Scgn Secretagogin in Rattus norvegicus [F1LN07]

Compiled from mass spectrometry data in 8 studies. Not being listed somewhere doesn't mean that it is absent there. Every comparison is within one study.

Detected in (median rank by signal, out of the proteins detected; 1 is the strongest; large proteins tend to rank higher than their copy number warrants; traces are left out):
  INS-1E cells — no. 80 of 6300 (2 studies, 74 to 86)
  INS-1 cells — no. 180 of 5000 (1 study)
  INS-1 832/13 cells — no. 140 of 3200 (1 study)
  neurointermediate lobe of pituitary — no. 1300 of 7400 (2 studies, 1200 to 1300)

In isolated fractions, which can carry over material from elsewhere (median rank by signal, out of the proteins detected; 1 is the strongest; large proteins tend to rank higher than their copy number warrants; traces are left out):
  INS-1E cells, cytoplasm — no. 39 of 6800 (1 study)
  INS-1E cells, nucleus — no. 1700 of 9300 (1 study)
  INS-1E cells, membranes — no. 2000 of 9300 (1 study)

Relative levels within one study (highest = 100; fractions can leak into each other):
  fractions of INS-1E cells: cytoplasm 100, whole 27, nucleus 2, membranes 1

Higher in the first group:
  rat INS-1E insulinoma cells; thapsigargin 200 nM (24 h) vs untreated: 2× (n=2)

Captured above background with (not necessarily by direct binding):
  anti-FLAG pull-downs from rat INS-1E cells transfected with Flag-TSC22D1 or empty Flag vector vs anti-FLAG pull-downs from rat INS-1E cells transfected with empty Flag vector; Flag-TSC22D1 pull-down vs Flag vector control, both at 2 mM glucose: 3.3× (n=3)

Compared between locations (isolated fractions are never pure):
  Rattus norvegicus INS-1E cells; cytoplasm vs total lysate: 2.8× higher (n=3)
  Rattus norvegicus INS-1E cells; membrane fraction vs total lysate: 31× lower (n=3)
  Rattus norvegicus INS-1E cells; nucleus vs total lysate: 16× lower (n=3)